Title: Bacillus subtilis ytcJ Putative amidohydrolase YtcJ [O34355]

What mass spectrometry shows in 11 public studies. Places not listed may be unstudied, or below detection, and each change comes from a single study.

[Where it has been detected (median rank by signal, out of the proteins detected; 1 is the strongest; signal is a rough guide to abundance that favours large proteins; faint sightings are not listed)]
spores and germinating cells; rank 510 of 1500 (1 study)
spores; rank 570 of 1500 (2 studies)
pellicle biofilm; rank 880 of 2500 (1 study)
cultured cells; rank 1000 of 1700 (6 studies, 740 to 1100)

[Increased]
Bacillus subtilis PY79 wild-type cells; 3% ethanol (60 min) vs untreated: 1.9x (n=3)
Bacillus subtilis PY79 cells with clean deletion of rsbRA-rsbS and all other stressosome components; 3% ethanol (60 min) vs untreated, in stressosome deletion strain: 2x (n=3)
Bacillus subtilis PY79 cells with stop codons in rsbRA and rsbS and deletion of other stressosome components; 3% ethanol (60 min) vs untreated, in rsbRA/rsbS stop-codon strain: 2x (n=3)
pellicle biofilm of Bacillus subtilis NCIB 3610; 20 h vs 8 h of biofilm growth: 1.9x (n=3)
pellicle biofilm of Bacillus subtilis NCIB 3610; 32 h vs 8 h of biofilm growth: 1.6x (n=3)